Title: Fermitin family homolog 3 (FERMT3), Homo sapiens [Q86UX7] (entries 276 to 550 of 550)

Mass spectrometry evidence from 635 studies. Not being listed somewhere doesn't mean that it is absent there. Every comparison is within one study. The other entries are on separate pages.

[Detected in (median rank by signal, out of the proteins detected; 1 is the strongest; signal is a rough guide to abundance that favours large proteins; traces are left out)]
- pancreatic ductal adenocarcinoma xenograft (Homo sapiens with Mus musculus) | rank 1300 of 2800 (1 study)
- craniopharyngioma | rank 1500 of 3600 (1 study)
- myotubes | rank 1500 of 3500 (2 studies, 1200 to 1800)
- ascending colon | rank 1200 of 2300 (1 study)
- placental villi | rank 1500 of 3200 (1 study)
- imBMEP-A cells | rank 1500 of 3500 (1 study)
- high-grade glioma | rank 1800 of 4600 (1 study)
- esophagus | rank 2000 of 5800 (3 studies, 840 to 2300)
- anus | rank 1300 of 2600 (1 study)
- placental villi (Homo sapiens with Zika virus) | rank 1500 of 3200 (1 study)
- Ewing sarcoma xenograft tumors (Homo sapiens with Mus musculus) | rank 2000 of 5600 (1 study)
- cultured cancer cells | rank 2400 of 8300 (1 study)
- pancreas | rank 2200 of 6300 (2 studies, 2100 to 2200)
- glioblastoma tumor | rank 1500 of 3100 (1 study)
- placenta | rank 1400 of 2500 (1 study)
- internal thoracic artery endothelial cells | rank 1500 of 3000 (1 study)
- brain | rank 2100 of 5700 (2 studies, 2100 to 2200)
- endometrium | rank 1800 of 4000 (1 study)
- liver spheroids | rank 2200 of 5900 (1 study)
- endothelial colony forming cells | rank 2600 of 8300 (1 study)
- colon goblet cells | rank 2400 of 6800 (1 study)
- visceral adipose tissue | rank 1400 of 2400 (2 studies, 1300 to 1500)
- melanoma tumor | rank 1500 of 2700 (1 study)
- esophageal epithelium | rank 1500 of 2500 (1 study)
- kidney tubulointerstitium | rank 2400 of 6800 (1 study)
- iris | rank 1600 of 2800 (1 study)
- lymph node | rank 1400 of 2000 (1 study)
- urine | rank 1500 of 2300 (1 study)
- testis | rank 1400 of 2000 (1 study)
- skeletal muscle | rank 2100 of 4700 (3 studies, 1400 to 2200)
- honeycomb cyst airway | rank 1900 of 3500 (1 study)
- kidney | rank 2000 of 3700 (4 studies, 180 to 3100)
- kidney cortex | rank 2000 of 3600 (2 studies, 390 to 3500)
- granulosa cells | rank 2500 of 5700 (1 study)
- stratum corneum | rank 2000 of 3500 (1 study)
- OCI cells | rank 1700 of 2600 (1 study)
- blood outgrowth endothelial cells | rank 3100 of 8300 (1 study)
- cardiac microtissues | rank 1800 of 2800 (1 study)
- SK-N-BE(2) cells | rank 3000 of 7600 (1 study)
- MDA-MB-231 cells | rank 2900 of 6700 (4 studies, 1400 to 5700)
- paraganglioma | rank 2100 of 3500 (1 study)
- myocardium | rank 1900 of 2800 (1 study)
- kidney tubular epithelial cells | rank 3500 of 9200 (1 study)
- olfactory bulb | rank 2200 of 3300 (1 study)
- exocrine pancreas | rank 3100 of 6700 (1 study)
- SUM159PT cells | rank 2800 of 5500 (1 study)
- CHME3 cells | rank 2400 of 3800 (1 study)
- white matter | rank 3000 of 5200 (2 studies, 2300 to 3600)
- transplanted colon organoids | rank 3400 of 6700 (1 study)
- brainstem | rank 2700 of 4000 (1 study)
- heart left ventricle | rank 3500 of 6800 (2 studies, 2900 to 4200)
- kidney tubules | rank 3000 of 5000 (1 study)
- lentoid bodies | rank 4200 of 8700 (1 study)
- pancreatic neuroendocrine neoplasm | rank 3800 of 7000 (1 study)
- anterior lens capsule | rank 3400 of 5500 (1 study)
- substantia nigra | rank 3400 of 5200 (1 study)
- sperm | rank 3900 of 6800 (2 studies, 2100 to 5700)
- cholangiocytes | rank 4100 of 7500 (1 study)
- left ventricle | rank 4000 of 6200 (3 studies, 2100 to 4500)
- iPSC-derived endothelial cells | rank 4100 of 6700 (1 study)
- prefrontal cortex | rank 5100 of 8500 (1 study)
- D283 Med cells | rank 5600 of 9600 (1 study)
- A549 cells | rank 4900 of 7300 (2 studies)
- colon organoids | rank 5000 of 7500 (1 study)
- HepG2 cells | rank 5200 of 7500 (2 studies, 4700 to 5700)
- Huh7 cells | rank 5600 of 8600 (2 studies, 4700 to 6500)
- T-REx-293 cells | rank 6100 of 8900 (1 study)
- NCI-H660 cells | rank 6500 of 9500 (1 study)

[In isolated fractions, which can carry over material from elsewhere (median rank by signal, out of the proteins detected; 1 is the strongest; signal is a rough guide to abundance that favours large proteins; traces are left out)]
- platelets, secretome | rank 29 of 1900 (1 study)
- platelets, extracellular vesicles | rank 18 of 570 (2 studies, 7 to 30)
- K562 cells, lysosomal insoluble fraction | rank 49 of 3600 (1 study)
- primary NK cells, extracellular vesicles | rank 44 of 1700 (1 study)
- MDA-MB-231 cells, exosomes | rank 38 of 530 (1 study)
- KG-1a cells, SMA-resistant membranes | rank 85 of 2700 (1 study)
- hemodialysis filter membrane eluate, eluate | rank 57 of 1000 (1 study)
- MDS-L cells, nucleus | rank 96 of 2400 (1 study)
- MOLM-13 cells, mitochondria | rank 93 of 2100 (1 study)
- blood plasma, extracellular vesicles | rank 75 of 880 (10 studies, middle half 75 to 89)
- CD4+ T cells, extracellular vesicles | rank 92 of 1000 (1 study)
- neutrophils, cytosol | rank 120 of 1500 (1 study)
- MEG-01 cells, secretome | rank 150 of 2300 (1 study)
- 786-O cells, extracellular vesicles | rank 84 of 690 (1 study)
- PLB-985 cells, extracellular vesicles | rank 130 of 1500 (1 study)
- Jurkat cells, extracellular vesicles | rank 180 of 3100 (2 studies, 100 to 260)
- PLB-985 cells, extracellular vesicles (Homo sapiens with Aspergillus fumigatus) | rank 130 of 1500 (1 study)
- KE-37 cells, centrosomes | rank 190 of 3000 (1 study)
- K562 cells, NP-40-soluble fraction | rank 250 of 5400 (1 study)
- platelet releasate, secreted proteins | rank 47 of 170 (1 study)
- medulloblastoma cell lines, extracellular vesicles | rank 49 of 180 (1 study)
- SupT1 cells, virions (Homo sapiens with Human immunodeficiency virus 1) | rank 76 of 370 (1 study)
- natural killer cells, extracellular vesicles | rank 110 of 700 (1 study)
- brain microvascular endothelial cells, extracellular vesicles | rank 160 of 1500 (1 study)
- monocyte-derived macrophages, cell surface | rank 120 of 890 (1 study)
- MOLM-14 cells, extracellular vesicles | rank 220 of 2800 (1 study)
- salivary pellicle, 3-min pellicle | rank 89 of 440 (1 study)
- bone marrow, extracellular vesicles | rank 140 of 950 (1 study)
- regulatory T cells, extracellular vesicles | rank 130 of 840 (1 study)
- K562 cells, extracellular vesicles | rank 180 of 1700 (2 studies, 170 to 200)
- T cells, extracellular vesicles | rank 100 of 560 (1 study)
- monocyte-derived macrophages, culture medium | rank 140 of 930 (1 study)
- blood plasma, depleted of abundant proteins | rank 200 of 1800 (8 studies, middle half 110 to 290)
- C91/PL cells, virions (Homo sapiens with Human T-lymphotropic virus 1) | rank 220 of 2100 (1 study)
- BxPC-3 cells, extracellular vesicles (Homo sapiens with Rattus norvegicus) | rank 150 of 960 (1 study)
- MHCC97L cells, extracellular vesicles | rank 220 of 1500 (1 study)
- aortic valve, extracellular vesicles | rank 180 of 900 (1 study)
- MT-2 cells, extracellular vesicles (Homo sapiens with human T-lymphotropic virus 1) | rank 150 of 570 (1 study)
- circulating angiogenic cells, culture medium | rank 210 of 1100 (1 study)
- breast adipose tissue, extracellular vesicles | rank 300 of 2300 (1 study)
- THP-1 macrophages, lipid droplets | rank 260 of 1600 (1 study)
- BLaER1 cells, chromatin | rank 460 of 4800 (1 study)
- leukocyte- and platelet-rich fibrin, culture medium | rank 200 of 900 (1 study)
- CD8+ T cells, extracellular vesicles | rank 170 of 580 (1 study)
- placental mesenchymal stromal cells, extracellular vesicles | rank 210 of 880 (1 study)
- PANC-1 cells, extracellular vesicles | rank 360 of 2500 (1 study)
- MDA-MB-231 cells, extracellular vesicles | rank 220 of 860 (3 studies, 210 to 320)
- K562 cells, lysosomes | rank 460 of 3700 (1 study)
- saliva, extracellular vesicles | rank 260 of 1100 (1 study)
- plasma cells, cell surface | rank 470 of 3500 (1 study)
- MCF10A cells, extracellular vesicles | rank 260 of 1000 (1 study)
- MT-2 cells, culture medium (Homo sapiens with human T-lymphotropic virus 1) | rank 240 of 830 (1 study)
- bronchoalveolar lavage fluid, depleted of abundant proteins | rank 340 of 1700 (1 study)
- metastatic melanoma tissue, extracellular vesicles | rank 640 of 6000 (1 study)
- HL-60 cells, SMA-resistant membranes | rank 320 of 1400 (1 study)
- HL-60 cells, nucleus | rank 380 of 1900 (1 study)
- ascites, extracellular vesicles | rank 500 of 2900 (1 study)
- MIHA cells, extracellular vesicles | rank 390 of 1800 (1 study)
- carotid atherosclerotic plaque, extracellular vesicles | rank 310 of 1100 (1 study)
- ARPE-19 cells, extracellular vesicles | rank 420 of 1700 (1 study)
- HUVEC, culture medium | rank 570 of 3100 (1 study)
- RPE1 cells, DNA-protein cross-links | rank 480 of 2200 (1 study)
- MHCCLM3 cells, extracellular vesicles | rank 410 of 1500 (1 study)
- L363 cells, cell surface | rank 600 of 3000 (1 study)
- U937 cells, culture medium | rank 510 of 2100 (1 study)
- appendix, lysosome-enriched fraction | rank 530 of 2100 (1 study)
- MM.1S cells, cell surface | rank 640 of 2900 (1 study)
- SEM cells, cell surface | rank 690 of 2400 (1 study)
- amniotic fluid, extracellular vesicles | rank 960 of 4100 (2 studies, 710 to 1200)
- engineered vascular tissue, ECM-enriched extract (guanidine) | rank 1400 of 7800 (1 study)
- RS4;11 cells, cell surface | rank 790 of 2600 (1 study)
- liver, microsomes | rank 960 of 3800 (1 study)
- pancreatic cancer cell lines, culture medium | rank 1100 of 4100 (1 study)
- KBM-7 cells, chromatin | rank 930 of 3200 (1 study)
- engineered vascular tissue, soluble extract | rank 1700 of 8100 (1 study)

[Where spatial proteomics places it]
- mitochondrion (UniProt gives cell projection and podosome) | NCI-H1568 cells
- cytosol (UniProt gives cell projection and podosome) | THP-1 cells

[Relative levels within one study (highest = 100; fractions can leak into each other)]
- haematopoietic and lymphoid cancer cell lines 100, autonomic ganglia cancer cell lines 31, skin cancer cell lines 12, biliary tract cancer cell lines 12, down to endometrium cancer cell lines 6
- HBMEC/ciB cells plasma membrane 100, HBMEC/ciB cells crude membranes 74, hCMEC/D3 cells plasma membrane 25, hCMEC/D3 cells crude membranes 8
- HCC2157 cells 100, HCC1599 cells 28, BT-549 cells 19, MDA-MB-231 cells 17, down to HCC1937 cells 13
- liver sinusoidal endothelial cells 100, Kupffer cells 96, hepatic stellate cells 13, hepatocytes 1
- KG-1a cells 100, SET-2 cells 89, HEL92.1.7 cells 69, RS4;11 cells 52, down to OCI-AML2 cells 10
- G-361 cells 100, RPMI-7951 cells 58, SK-MEL-1 cells 26, SK-MEL-3 cells 14, down to SH-4 cells 8
- TALL-104 cells 100, SEM cells 88, NALL-1 cells 82, ALL-PO cells 81, down to KARPAS-45 cells 39
- SU.86.86 cells 100
- HUVEC 100, iPSC-derived endothelial cells 5
- stromal vascular fraction 100, white adipose tissue 69, adipocytes 9
- K562 cells 100, Jurkat cells 86
- bone marrow reticulocytes 100, reticulocytes 35, red blood cells 26
- gastric tumor tissue immune cells 100, gastric tumor stroma 35, gastric tumor tissue 21
- MOLM-16 cells 100, NOMO-1 cells 48, K562 cells 5
- fractions of MDA-MB-231 cells: small extracellular vesicles 100, motile vesicles 22, blebbisomes 6

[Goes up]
- severe calcific aortic stenosis vs non-stenotic controls, in aortic valve tissue from human patients: 1.8-fold (n=9)
- activated platelet-rich plasma vs platelet-poor plasma, in blood plasma fractions of elderly patients after depletion of abundant proteins: 7.3-fold (n=32)
- end of surgery vs before surgery, in serum of patients undergoing elective major surgery: 1.6-fold (n=20)
- bone marrow (immature) reticulocytes vs circulating reticulocytes, in human bone marrow reticulocytes vs human circulating reticulocytes isolated from peripheral blood: 2.5-fold (n=4)
- alpha variant SARS-CoV-2 (7 days) vs not infected, in human Calu-3 lung adenocarcinoma cells: 1.5-fold (n=3)
- hESC-macrophage engraftment vs no macrophages, day 3, in engineered cardiac microtissues from human embryonic stem cell-derived cardiomyocytes and fibroblasts: 2.4-fold (n=7)
- hESC-macrophage engraftment vs no macrophages, day 14, in engineered cardiac microtissues from human embryonic stem cell-derived cardiomyocytes and fibroblasts: 3.6-fold (n=9)
- 96 h after BCR stimulation vs before stimulation, in primary chronic lymphocytic leukemia B cells from peripheral blood of patients, cultured ex vivo: 2-fold (n=6)
- inflamed Crohn's disease vs non-IBD control, in colon mucosa from surgical resections of humans: 2.2-fold (n=8)
- embryoid body differentiation vs undifferentiated stem cells, in embryoid bodies differentiated from human H9 embryonic stem cells vs human H9 embryonic stem cells: 1.4-fold (n=3)
- embryoid body differentiation vs undifferentiated stem cells, in embryoid bodies differentiated from human HS980 embryonic stem cells vs human HS980 embryonic stem cells: 2.1-fold (n=3)
- PRMT6 knockout vs none, both in JMJD5 knockout cells, in human HepG2 cells: 1.8-fold (n=3)
- aneurysm tissue without thrombus vs control aorta, in infrarenal abdominal aorta tissue from human adults: 7.1-fold (n=5)
- Crohn's disease vs healthy control, in intestinal biopsies (ileum or colon) from newly diagnosed, treatment-naive patients and healthy controls: 1.6-fold (n=67)
- PMA vs untreated, in SNORD127-inactivated cells, in human K562 cells with SNORD127 gene inactivated: 1.6-fold (n=3)
- PMA vs untreated, in SNORD98-inactivated cells, in human K562 cells with SNORD98 gene inactivated: 1.5-fold (n=4)
- PMA vs untreated, in SNORD91A-inactivated cells, in human K562 cells with SNORD91A gene inactivated: 1.8-fold (n=4)
- polyomavirus BK nephropathy vs stable graft function control, in formalin-fixed paraffin-embedded kidney transplant biopsies from patients: quantified only in BK nephropathy (n=5, technical repeats)
- lymphocyte-rich hepatocellular carcinoma vs adjacent normal tissue, in formalin-fixed paraffin-embedded liver tissue from patients with hepatocellular carcinoma: 2.2-fold (n=13)
- severe alcohol-related hepatitis vs healthy liver, in RIPA-soluble protein fraction of human liver tissue: 1.7-fold (n=11)
- M1 macrophages vs monocytes, in monocyte-derived myeloid cells from healthy human blood donors vs monocytes from healthy human blood donors: 1.6-fold (n=3)
- M2 macrophages vs monocytes, in monocyte-derived myeloid cells from healthy human blood donors vs monocytes from healthy human blood donors: 1.6-fold (n=3)
- radioresistant vs parental (radiosensitive), in human MDA-MB-231 triple-negative breast cancer cells: 6.8-fold (n=3)
- CAF-induced MDSC vs immature dendritic cells, in monocyte-derived myeloid cells from healthy human blood donors: 1.6-fold (n=3)
- pancreatic ductal adenocarcinoma vs normal, in formalin-fixed paraffin-embedded pancreas tissue from people: 6.9-fold (n=9)
- skin incision vs contralateral non-incised skin, in skin biopsies of human volunteers: 2.8-fold (n=21)
- 2 days after wounding vs 1 day after wounding, in full-thickness skin biopsies from leg wounds of healthy older adults: 2.1-fold (n=14)
- 7 days after wounding vs 1 day after wounding, in full-thickness skin biopsies from leg wounds of healthy older adults: 1.6-fold (n=14)
- CDS2 knockout vs control sgRNA, in human SK-MEL-2 melanoma cells: 16-fold (n=4)
- 500 nM decitabine vs untreated, in human SKOV3-IP1 ovarian cancer cells: quantified only in decitabine (n=3)
- periprosthetic joint infection vs non-infectious arthroplasty failure, in sonicate fluid from arthroplasty components removed at revision surgery from people: 1.9-fold (n=24)
- hypoxia vs normoxia, both at pH 6.4, in human SW1222 colorectal cancer cells: 3.5-fold (n=3)
- acidic pH 6.4 vs pH 7.4, both in hypoxia, in human SW1222 colorectal cancer cells: 1.9-fold (n=3)
- early-onset Alzheimer's disease vs age-matched cognitively unimpaired younger controls, in post-mortem middle temporal lobe grey matter from human donors: 1.6-fold (n=11)
- late-onset Alzheimer's disease vs age-matched cognitively unimpaired older controls, in post-mortem middle temporal lobe grey matter from human donors: 1.7-fold (n=31)
- LPS (100 ng/ml, 24 h) vs untreated, in human THP-1 monocytic cells: 1.8-fold (n=3)
- PMA (24 h) vs untreated, in CAPN2 knockout cells, in human CAPN2-knockout THP-1 cells: 3.2-fold (n=4)
- TNF plus cycloheximide (4 h) vs before treatment, in culture supernatant of human THP-1 cells: 3.3-fold (n=4)
- PMA-differentiated M0 macrophages vs undifferentiated THP-1 monocytes, in PMA-differentiated human THP-1 macrophages vs human THP-1 cells: 4.3-fold (n=3)
- type B3 thymoma vs type A thymoma, in human thymus tissue: 2.4-fold (n=5)
- prostratin vs untreated, in human U1 promonocytic cells latently infected with HIV-1: 1.9-fold (n=3)
- DON plus prostratin vs untreated, in human U1 promonocytic cells latently infected with HIV-1: 1.5-fold (n=3)
- DON plus prostratin vs untreated, in human U937 promonocytic cells: 1.3-fold (n=3)
- reconditioning with whole blood vs decellularized, in tissue-engineered human veins: 3-fold (n=15)

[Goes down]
- adrenocortical tumour vs normal adrenal tissue, in adrenal gland tissue from children: 1.9-fold (n=32)
- term vs second trimester gestation, in extracellular vesicles isolated from human amniotic fluid: 3.9-fold (n=6)
- EBV infection (7 days) vs uninfected, in primary B cells isolated from human peripheral blood and cultured: 1.3-fold (n=3)
- COVID-19 pneumonia vs healthy donors, in Top14 abundant-protein-depleted blood plasma from adult humans: 3.7-fold (n=10)
- 0.1% blood spike-in vs no blood, in cerebrospinal fluid from human donors: 3.5-fold (n=4)
- doxycycline-induced EWSR1-FLI1 knockdown vs untreated, in human CHLA-10 Ewing sarcoma cells with doxycycline-inducible EWSR1-FLI1 shRNA: 1.8-fold (n=3)
- rosiglitazone vs solvent control, in adipocytes differentiated in culture from stromal vascular fraction cells of human subcutaneous adipose tissue: 1.8-fold (n=7)
- doxycycline-induced EWSR1-FLI1 knockdown vs untreated, in human EW-22 Ewing sarcoma cells with doxycycline-inducible EWSR1-FLI1 shRNA: 1.9-fold (n=3)
- TSPAN2 overexpression vs CD63 overexpression, in extracellular vesicles from human HEK-293T cells: 1.7-fold (n=3)
- Inflachromene (5 days) vs untreated, in proliferative early-passage human IMR90 lung fibroblasts: 2.4-fold (n=3)
- differentiation day 3 (72 h) vs proliferating myoblasts (day -1), in immortalized human KM155C25 skeletal muscle satellite cells: 1.3-fold (n=3)
- palbociclib (7 days) vs DMSO, in serum-free culture medium of human MDA-MB-231 breast cancer cells: 1.9-fold (n=3)
- EZH2 inhibitor vs DMSO, in human OCI-Ly18 diffuse large B cell lymphoma cells: 2-fold (n=4)
- DOT1L inhibitor plus EZH2 inhibitor vs DMSO, in human OCI-Ly18 diffuse large B cell lymphoma cells: 2.2-fold (n=4)
- MPP8 knockout vs non-targeting control, in human SK-N-BE2 neuroblastoma cells expressing Cas9: quantified only in NTC control (n=3)
- primary ciliary dyskinesia vs cystic fibrosis before therapy, in sputum of adults and adolescents: 1.7-fold (n=29)
- ELX/TEZ/IVA treatment vs baseline before treatment, in sputum of people with cystic fibrosis: 1.6-fold (n=23)
- hypospermatogenesis vs obstructive azoospermia with normal spermatogenesis, in formalin-fixed paraffin-embedded testis biopsies from men with azoospermia: 1.6-fold (n=9)
- Sertoli cell only syndrome vs obstructive azoospermia with normal spermatogenesis, in formalin-fixed paraffin-embedded testis biopsies from men with azoospermia: 1.7-fold (n=9)

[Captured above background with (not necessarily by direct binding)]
- nanoparticle set A enrichment vs no nanoparticles, in human cerebrospinal fluid peptides in the flow-through of mixed-mode anion exchange glycopeptide enrichment: 7.1-fold (n=2)
- anti-IGF2BP3 pull-down vs control IgG, DMSO vehicle, in anti-IGF2BP3 or control IgG immunoprecipitates from human HCT116 cells: quantified only in IGF2BP3 DMSO (n=3)
- anti-IGF2BP3 pull-down vs control IgG, tunicamycin, in anti-IGF2BP3 or control IgG immunoprecipitates from human HCT116 cells: quantified only in IGF2BP3 tunicamycin (n=3)
- anti-IGF2BP3 pull-down with RNase wash vs control IgG, DMSO vehicle, in anti-IGF2BP3 or control IgG immunoprecipitates from human HCT116 cells: quantified only in IGF2BP3 DMSO RNase (n=3)
- PLPBP co-immunoprecipitation vs control IgG, in co-immunoprecipitations from human HEK293 cells: quantified only in PLPBP IP (n=4)
- Kv1.3-TurboID fusion pull-down vs non-TurboID control pull-down, in streptavidin pull-downs of biotinylated proteins from human Jurkat T cells: 4.7-fold (n=3)
- anti-GR pull-down vs rabbit IgG pull-down, vehicle-treated cells, in chromatin RIME pull-downs from human NALM6 B-cell acute lymphoblastic leukemia cells: quantified only in GR vehicle (n=3)
- BirA-KINDLIN3 vs wild type, both with biotin, in streptavidin pull-downs from human NB4 promyelocytic leukemia cells differentiated with ATRA for 7 days: 370-fold (n=3)
- BirA-KINDLIN3 vs wild type, both without added biotin, in streptavidin pull-downs from human NB4 promyelocytic leukemia cells differentiated with ATRA for 7 days: 240-fold (n=3)
- hnRNPM-GFP pull-down vs GFP alone, in anti-GFP pull-downs from human THP-1 monocytic cells: 3.2-fold (n=4)

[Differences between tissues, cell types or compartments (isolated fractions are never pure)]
- primary adipocytes vs stromal vascular fraction, in Homo sapiens: 9.9-fold lower (n=7)
- blood outgrowth endothelial cells vs umbilical vein endothelial cells, both untreated, in Homo sapiens: 6.6-fold lower (n=3)
- immune-enriched vs tumor-enriched cellular neighborhood, in archival FFPE triple-negative breast cancer tissue, laser-microdissected cellular neighborhoods: 13-fold higher (n=4)
- nucleus vs cytosol, resting cells, in Homo sapiens CD4+ T cells: 4-fold lower (n=3)
- membrane/organelle fraction vs cytosol, resting cells, in Homo sapiens CD4+ T cells: 3.2-fold lower (n=3)
- CD8+ T cells vs B cells, in Homo sapiens: 1.5-fold higher (n=4)
- cerebrospinal fluid vs blood plasma, medulloblastoma patients, in Homo sapiens extracellular vesicles: 2.2-fold lower (n=3)
- FOXJ1-positive vs FOXJ1-negative epithelium, in laser-microdissected epithelial cells from human fallopian tube lesions and high-grade serous carcinoma: 2.7-fold lower (n=25)
- fibroblastic focus vs adjacent alveoli, in Homo sapiens: 1.7-fold lower (n=6)
- HBMEC/ciB vs hCMEC/D3 plasma membrane, in Homo sapiens plasma membrane: 3.9-fold higher (n=3)
- immortalized HCMEC/D3 cells vs primary HBMVEC, in Homo sapiens: 24-fold lower (n=3)
- hepatic stellate cells vs hepatocytes, in Homo sapiens: 22-fold higher (n=3)
- 30,000 g pellet vs 10,000 g pellet, in extracellular vesicles from conditioned medium of human Jurkat cells: 1.7-fold higher (n=3)
- 100,000 g pellet vs 10,000 g pellet, in extracellular vesicles from conditioned medium of human Jurkat cells: 2.7-fold higher (n=3)
- liver sinusoidal endothelial cells vs hepatocytes, in Homo sapiens: 150-fold higher (n=3)
- low-density vs normal-density neutrophils, both from G-CSF-treated donors, in Homo sapiens: 1.6-fold lower (n=6)
- blood vessels vs alveoli, in laser-microdissected formalin-fixed paraffin-embedded lung sections from people with idiopathic pulmonary fibrosis: 2.6-fold lower (n=3)
- MoVes vs small EVs, in extracellular vesicles from human MDA-MB-231 breast cancer cells: 4.3-fold lower (n=3)
- stroma vs tumor epithelium, in Homo sapiens: 1.7-fold higher (n=15)

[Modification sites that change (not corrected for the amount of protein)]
- K419 acetylation (Q86UX7): KANSL2 knockout vs wild type, in human JJN3 multiple myeloma cells: 2-fold lower (n=4)
- S15 phosphorylation (Q86UX7): CRP-XL (10 µg/ml, 5 min) vs resting, in washed blood platelets from healthy adult volunteers: 1.4-fold lower (n=5)
- S328 phosphorylation (Q86UX7): CRP-XL (10 µg/ml, 5 min) vs resting, in washed blood platelets from healthy adult volunteers: 1.5-fold higher (n=5)
- S337 phosphorylation (Q86UX7): lipid-tethered Siglec-9 glycopolypeptide vs vehicle, both with LPS for 5 min, in CMAS knockout THP-1 macrophages stimulated with LPS: 1.8-fold higher (n=3)
- S345 phosphorylation (Q86UX7): CRP-XL (10 µg/ml, 5 min) vs resting, in washed blood platelets from healthy adult volunteers: 1.4-fold higher (n=5)
- S345 phosphorylation (Q86UX7): lipid-tethered Siglec-9 glycopolypeptide vs vehicle, both with LPS for 5 min, in CMAS knockout THP-1 macrophages stimulated with LPS: 3.6-fold higher (n=3)
- S390 phosphorylation (Q86UX7): CRP-XL (10 µg/ml, 5 min) vs resting, in washed blood platelets from healthy adult volunteers: 1.6-fold higher (n=5)
- S8 phosphorylation (Q86UX7): SCF (8 min) vs untreated, in human skin-derived mast cells cultured from skin: 1.6-fold lower (n=3)
- S8 phosphorylation (Q86UX7): SCF (30 min) vs untreated, in human skin-derived mast cells cultured from skin: 2.6-fold lower (n=3)
- S8 phosphorylation (Q86UX7): SCF (8 min) vs untreated, in human skin-derived mast cells cultured from foreskin tissue: 1.6-fold lower (n=3)
- S8 phosphorylation (Q86UX7): SCF (30 min) vs untreated, in human skin-derived mast cells cultured from foreskin tissue: 2.6-fold lower (n=3)
- T482 phosphorylation (Q86UX7): CRP-XL (10 µg/ml, 5 min) vs resting, in washed blood platelets from healthy adult volunteers: 1.8-fold higher (n=5)
- Y11 phosphorylation (Q86UX7): 30 min anti-IgM stimulation vs unstimulated, both with DMSO solvent, in human BL-2 Burkitt lymphoma cells: 1.6-fold higher (n=2)
- Y11 phosphotyrosine (Q86UX7): CRP-XL (10 µg/ml, 5 min) vs resting, in washed blood platelets from healthy adult volunteers: 1.4-fold higher (n=5)
- Y162 phosphotyrosine (Q86UX7): CRP-XL (10 µg/ml, 5 min) vs resting, in washed blood platelets from healthy adult volunteers: 1.3-fold lower (n=5)
- Y436 phosphotyrosine (Q86UX7): CRP-XL (10 µg/ml, 5 min) vs resting, in washed blood platelets from healthy adult volunteers: 1.8-fold lower (n=5)
- Y504 phosphotyrosine (Q86UX7): CRP-XL (10 µg/ml, 5 min) vs resting, in washed blood platelets from healthy adult volunteers: 1.6-fold lower (n=5)
- Y504 tyrosine phosphorylation (Q86UX7): CSK inhibitor (15 min) vs DMSO, in human DOHH2 B-cell lymphoma cells: 1.9-fold lower (n=3)
- Y504 tyrosine phosphorylation (Q86UX7): CSK inhibitor (120 min) vs DMSO, in human DOHH2 B-cell lymphoma cells: 3.9-fold lower (n=3)
- Y504 phosphotyrosine (Q86UX7): BTK L528W vs wild-type BTK, both DMSO-treated, in human TMD8 lymphoma cells expressing BTK: 1.5-fold lower (n=2)
- Y504 tyrosine phosphorylation (Q86UX7): 3-IB-PP1 (120 min) vs DMSO, in human TMD8 B-cell lymphoma cells expressing analog-sensitive CSK-T266G: 1.6-fold lower (n=2)
- Y504 tyrosine phosphorylation (Q86UX7): CSK inhibitor (15 min) vs DMSO, in human TMD8 B-cell lymphoma cells: 2.2-fold lower (n=3)
- Y504 tyrosine phosphorylation (Q86UX7): CSK inhibitor (120 min) vs DMSO, in human TMD8 B-cell lymphoma cells: 5.4-fold lower (n=3)